**rutA Pyrimidine monooxygenase RutA, Escherichia coli**

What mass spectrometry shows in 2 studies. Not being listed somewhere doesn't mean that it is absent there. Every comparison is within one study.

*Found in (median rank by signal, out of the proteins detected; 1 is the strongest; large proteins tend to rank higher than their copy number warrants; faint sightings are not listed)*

- cultured cells [no. 1300 of 2200 (1 study)]

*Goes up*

- Escherichia coli K-12 MG1655 cells grown in Gutnick minimal medium and nitrogen-starved for 24 h; sdsR deletion vs wild type: 1.6-fold (n=3)
- engineered E. coli strain MX203 cultures; 0.5 mM IPTG vs no IPTG, phaB plasmid: 5.1-fold (n=3)